Ixodes ricinus egg clutches after arginine kinase RNAi in females versus GFP RNAi controls

Arginine kinase is a phosphagen kinase, the invertebrate counterpart of creatine kinase, which buffers ATP levels by storing high-energy phosphate as phosphoarginine. Mammals lack it. Female Ixodes ricinus ticks were injected with dsRNA against their arginine kinase or against GFP as a control, fed on guinea pigs, and left to lay eggs. Egg clutches were collected about two weeks after egg laying began. Eggs from silenced females are deformed and fail to develop or hatch.

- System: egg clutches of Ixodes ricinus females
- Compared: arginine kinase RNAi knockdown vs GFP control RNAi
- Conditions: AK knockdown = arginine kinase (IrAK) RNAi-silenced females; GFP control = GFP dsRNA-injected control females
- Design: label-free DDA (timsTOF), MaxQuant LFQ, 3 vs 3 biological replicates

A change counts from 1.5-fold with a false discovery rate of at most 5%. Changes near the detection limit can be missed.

Of 129 proteins tested, 13 were higher and 19 lower in “AK knockdown” than in “GFP control”.

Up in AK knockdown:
Id	Protein	Factor
V5IH17	Putative cuticular protein 21	23×
A0A131Y8L3	Putative chymotrypsin inhibitor	16×
V5IF01	Putative secreted protein	9.1×
V5HSY3	Putative lipocal-1 1 lipocalin	5.4×
A0A0K8R2V9	Single domain-containing protein	5.2×
A0A147BG64	Secreted protein	5.2×
V5H340	Putative vitellogenin-1	4.6×
V5GZX2	Putative his-rich 5	4.4×
A0A6B0UTF6	Putative microplusin	4.4×
V5IBE4	Putative secreted protein	4.3×
A0A0K8REA0	Putative cathepsin l-like cysteine proteinase b	3.9×
A0A0K8RLN9	Putative secreted protein	2.3×
A0A0K8RIE5	Putative til domain protein	2×

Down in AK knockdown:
Id	Name	Factor
V5I1U7	Putative tropomyosin	31×
V5I1U0	EF-hand domain-containing protein	24×
A0A6B0V6B7	Putative tropomyosin	8.9×
A0A147BCJ1	Putative glycine rich protein	7.4×
A0A131Y6F4	Putative antimicrobial peptide microplusin	7×
V5GZA5	60S acidic ribosomal protein P2	6.6×
V5HQ82	Putative tho complex subunit 4	6.6×
A0A0K8RHD9	PA107	6.3×
A0A090XEY9	Transposable element P transposase/THAP9 conserved domain-containing protein	5.7×
V5HNL3	Microtubule-associated protein Jupiter	4.9×
V5HM32	Putative secreted protein	4.5×
A0A090X7X3	Putative secreted salivary gland peptide	4.4×
A0A0K8RGA7	Putative dorsal switch protein 1	4.3×
V5HCT7	Putative grp-3 498 glycine rich family	3.6×
V5HZT0	Putative 60s acidic ribosomal protein p1	3.6×
A0A0K8RIY6	Putative ciboulot	3.5×
V5HC09	Protein CDV3 homolog	3.5×
A0A0K8R9F2	Translationally-controlled tumor protein homolog	3.4×
A0A147BRC8	Prokineticin domain-containing protein	2.9×

Two tropomyosins, an EF-hand protein, the acidic ribosomal proteins P1 and P2, translationally controlled tumour protein and the microtubule protein Jupiter are lower after silencing. Vitellogenin, a cuticular protein, a chymotrypsin inhibitor and a TIL-domain protein are higher. Because the silenced eggs fail to undergo embryogenesis, much of this difference probably reflects arrested development and an egg still dominated by yolk, rather than a direct effect of losing arginine kinase activity.